**Pseudomonas putida ppc (Phosphoenolpyruvate carboxylase) [Q88MR4]**

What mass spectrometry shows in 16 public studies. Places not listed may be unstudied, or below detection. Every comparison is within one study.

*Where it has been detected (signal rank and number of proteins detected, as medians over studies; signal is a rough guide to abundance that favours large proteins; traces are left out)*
* cultured cells	rank 620 of 2000 (16 studies, middle half 480 to 840)

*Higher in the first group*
* Pseudomonas putida KT2440 strain HGL0640 cultured in M9 glucose medium; isoprenol vs no isoprenol: 1.9× (n=3)
* Pseudomonas putida KT2440 wild-type strain cultures; acetate vs glucose as carbon source: 5.6× (n=3)
* Pseudomonas putida KT2440 wild-type strain cultures; glucose with acetate vs glucose alone: 2.7× (n=3)
* Pseudomonas putida KT2440 engineered strain 2595; 24 h vs 8 h in deepwell plates: 1.6× (n=3)
* Pseudomonas putida KT2440 engineered strain 2595; 48 h vs 8 h in deepwell plates: 1.8× (n=3)
* Pseudomonas putida KT2440 isoprenol-producing CRISPRi strains; CRISPRi of PP_0812, PP_0815 vs control strain: 4.1× (n=3)
* Pseudomonas putida KT2440 CRISPRi strains engineered for isoprenol production; CRISPRi PP_0368+PP_0437 vs control strain: 2.2× (n=3)
* Pseudomonas putida KT2440 CRISPRi strains engineered for isoprenol production; CRISPRi PP_0368+PP_0751+PP_0812 vs control strain: 2× (n=3)
* Pseudomonas putida KT2440 CRISPRi strains engineered for isoprenol production; CRISPRi PP_0368+PP_0751+PP_0813 vs control strain: 2.3× (n=3)
* Pseudomonas putida KT2440 CRISPRi strains engineered for isoprenol production; CRISPRi PP_0368+PP_0812+PP_0813+PP_0815 vs control strain: 2× (n=3); this study has 3 more such comparisons
* rhamnolipid-producing Pseudomonas putida JAG1 (KT2440 derivative) cells grown in M9 mineral medium; acetate vs glucose as sole carbon source: 1.6× (n=5)

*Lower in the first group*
* engineered Pseudomonas putida KT2440 strain grown in M9 minimal medium; p-coumarate added to D-alanine and L-malate vs D-alanine and L-malate alone: 1.6× (n=3)
* Pseudomonas putida KT2440 strain HGL0496 cultured in M9 glucose medium; isoprenol vs no isoprenol: 1.5× (n=3)
* Pseudomonas putida KT2440 strain HGL0500 cultured in M9 glucose medium; isoprenol vs no isoprenol: 1.6× (n=3)
* Pseudomonas putida KT2440 strain HGL0638 cultured in M9 glucose medium; isoprenol vs no isoprenol: 2.2× (n=3)
* genome-reduced Pseudomonas putida KT2440 SEM1.4 cells grown on acetate minimal medium; acetate-evolved clone vs parental strain, both grown in 100 mM acetate: 2.5× (n=4)